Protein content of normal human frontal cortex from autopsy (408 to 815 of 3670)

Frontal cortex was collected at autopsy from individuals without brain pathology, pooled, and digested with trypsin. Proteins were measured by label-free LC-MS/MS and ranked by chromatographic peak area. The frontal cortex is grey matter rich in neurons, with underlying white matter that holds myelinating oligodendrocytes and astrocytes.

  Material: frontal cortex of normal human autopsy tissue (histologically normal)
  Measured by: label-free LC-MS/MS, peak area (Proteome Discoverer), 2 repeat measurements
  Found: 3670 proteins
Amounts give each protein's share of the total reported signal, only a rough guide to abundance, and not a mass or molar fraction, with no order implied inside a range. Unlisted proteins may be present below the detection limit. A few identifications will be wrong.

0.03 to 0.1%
  ADD2
  AKR1B1
  AP2M1
  APP
  AQP4
  ARF5
  CADM2
  CAMKV
  CAP1
  CEND1
  DCTN2
  ECHS1
  EIF4A2
  GPM6B
  NDRG2
  OTUB1
  OXR1
  PCSK1N
  PFN2
  PPP2CA
  RHOC
  SEPTIN4
  SPTB

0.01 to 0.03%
  A2M
  AARS1
  ABHD10
  ACOT13
  ACP1
  ACTN2
  ACTN3
  ACTR2
  ACTR3
  ADD3
  ADH5
  AFG3L2
  AHCY
  AHCYL1
  AHCYL2
  AHNAK
  AHSA1
  AKAP12
  AKR1B15
  AKR7A2
  ALCAM
  ALDH1A1
  ALDH1A3
  ALDH1L1
  ALDH4A1
  ALDH9A1
  ANK3
  ANXA5
  AP2S1
  AP3S1
  APMAP
  APOD
  APOO
  ARF3
  ARF4
  ARHGAP1
  ARL6IP1
  ARL6IP5
  ARPC1A
  ARPC4
  ARPC5L
  ATP1B2
  ATP2A2
  ATP5F1D
  ATP5F1E
  ATP5MF
  ATP6V1C1
  ATP6V1D
  ATP6V1F
  ATP6V1H
  ATP8A1
  C4BPA
  CACYBP
  CADM4
  CADPS
  CALR
  CAPN1
  CAPZA2
  CAPZB
  CCT2
  CCT3
  CCT4
  CCT6A
  CCT7
  CCT8
  CD99L2
  CDC37
  CDC42
  CISD1
  CLDN11
  CLTB
  CNTNAP1
  COPS3
  CORO1A
  COTL1
  COX5A
  COX6C
  CPLX2
  CPNE2
  CPNE7
  CRIP2
  CSNK2A1
  CTBP1
  CTNNA2
  CTNNB1
  CTTNBP2
  CYC1
  CYCS
  CYFIP1
  CYFIP2
  CYRIB
  DARS1
  DBN1
  DCLK1
  DDT
  DECR1
  DLD
  DLG2
  DLG4
  DLST
  DNAJC5
  DNAJC6
  DNM1L
  DPYSL4
  DPYSL5
  DSTN
  DUSP3
  DYNC1LI2
  EEF1D
  EEF1G
  EEF2
  EHD3
  EIF4A1
  EIF4A3
  EIF4H
  EPB41L2
  EPHX1
  EPPK1
  ESD
  ETFA
  ETFB
  EZR
  FARSB
  FASN
  FGG
  FKBP2
  FXYD6
  GANAB
  GAS2L1
  GATD3B
  GDAP1
  GJA1
  GLO1
  GLS2
  GNA11
  GNAQ
  GNAZ
  GNG2
  GNG3
  GNPDA1
  GNPDA2
  GPD2
  GRHPR
  GSTM2
  GSTM5
  H1-1
  H1-6
  H2BC19P
  HADH
  HADHA
  HADHB
  HAGH
  HDHD2
  HEPACAM
  HMGB1
  HNRNPA1
  HNRNPA2B1
  HNRNPA3
  HNRNPAB
  HNRNPC
  HNRNPDL
  HNRNPH1
  HNRNPH2
  HNRNPM
  HNRNPR
  HNRNPU
  HPCA
  HPCAL1
  HPCAL4
  HPR
  HPRT1
  HRAS
  IDH3B
  IGHG1
  IMPA1
  ISOC2
  ITSN1
  KBTBD11
  KIT
  KPNB1
  KRAS
  KRT1
  KRT2
  KRT4
  KRT77
  KRT80
  L1CAM
  LMNA
  LSAMP
  MAG
  MAOB
  MAP2K1
  MAP2K2
  MAPRE2
  MAPRE3
  MARCKS
  MAT2A
  MSN
  MT3
  MTCH2
  MTPN
  MYL12A
  MYL6
  MYO5A
  NAP1L1
  NAPA
  NAPG
  NAXD
  NAXE
  NBAS
  NCAM2
  NCAN
  NCL
  NDRG4
  NDUFA10
  NDUFA12
  NDUFA13
  NDUFA2
  NDUFA6
  NDUFA8
  NDUFA9
  NDUFB10
  NDUFB11
  NDUFB4
  NDUFB8
  NDUFC2
  NDUFS2
  NDUFS6
  NDUFS8
  NEGR1
  NID1
  NIPSNAP1
  NIPSNAP2
  NME1
  NME2
  NPTN
  NRAS
  NRGN
  NSFL1C
  NUTF2
  OGDH
  OMG
  OPA1
  OPCML
  ORM1
  PADI2
  PAFAH1B1
  PAFAH1B2
  PAK1
  PC
  PDCD6IP
  PDGFRA
  PDGFRB
  PDHA1
  PDIA3
  PDIA6
  PDXK
  PDXP
  PFDN4
  PFKL
  PFKP
  PGD
  PGLS
  PGM1
  PGM2L1
  PHYHIP
  PHYHIPL
  PIN1
  PIP4K2A
  PIP4K2B
  PLCB1
  PLPP3
  PPA1
  PPP1CA
  PPP1CB
  PPP1CC
  PPP2CB
  PPP2R1B
  PPP3CC
  PPP3R1
  PPT1
  PRAF2
  PRDX4
  PRKACB
  PRKAR2A
  PRKAR2B
  PRKCA
  PRKCB
  PRKCG
  PRPH
  PRXL2A
  PSAT1
  PSD3
  PTPA
  RAB11B
  RAB18
  RAB2A
  RAB2B
  RAB5A
  RAB5B
  RAB5C
  RABEP1
  RALA
  RAP1A
  RAP1B
  RAP1BL
  RAP1GDS1
  RDX
  RHOB
  RHOG
  RHOQ
  RNH1
  RPL23A
  RPL36
  RPLP1
  RPLP2
  RPS25
  RPSA
  RTN3
  RUFY3
  SAA1
  SARS1
  SDHA
  SDHB
  SELENBP1
  SEPTIN2
  SEPTIN3
  SEPTIN9
  SFXN1
  SH3BGRL2
  SH3GL3
  SH3GLB2
  SKP1
  SLC12A5
  SLC17A7
  SLC25A13
  SLC25A18
  SLC25A22
  SLC30A3
  SLC6A1
  SPTBN2
  SRI
  SRSF3
  STIP1
  STX7
  SUMO2
  SUMO3
  SV2A
  SV2B
  SYNJ1
  SYNPO
  SYNPR
  TAGLN3
  TCP1
  TF
  TIMM8A
  TMOD2
  TMSB10
  TMT1A
  TOMM70
  TPD52
  TPP1
  TPPP3
  TRIM2
  TSC22D1
  TXN
  UBE2D3
  UBE2L3
  UBE2L5
  UBE2M
  UBE2V1
  UBE2V2
  UFM1
  UGP2
  UQCR10
  UQCRB
  UQCRFS1
  UQCRH
  USP5
  VAPA
  VAPB
  VPS29
  VPS35
  WDR1
  WDR47